Cer with a 26:2 acyl chain

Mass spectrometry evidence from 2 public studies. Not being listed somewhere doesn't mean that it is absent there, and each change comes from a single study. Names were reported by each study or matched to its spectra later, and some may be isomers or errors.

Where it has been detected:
- epididymal adipose tissue (Mus musculus)  1 study
- cerebral cortex (Mus musculus)  1 study
- liver (Mus musculus)  1 study